VIT_08s0032g00470 (Beta-glucosidase BoGH3B) in Vitis vinifera [D7U8L2]

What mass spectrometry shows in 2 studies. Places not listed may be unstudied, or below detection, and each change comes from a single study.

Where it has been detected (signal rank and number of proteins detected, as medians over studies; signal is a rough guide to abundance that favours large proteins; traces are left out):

- leaf petiole; rank 1300 of 3900 (1 study)
- leaf petiole (Vitis vinifera with Grapevine red blotch virus); rank 2200 of 4000 (1 study)

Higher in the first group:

- veraison vs pre-veraison [berry mesocarp of Niagara Rosada grapevine]: 5.7x (n=3)
- post-veraison vs pre-veraison [berry mesocarp of Niagara Rosada grapevine]: 4.4x (n=3)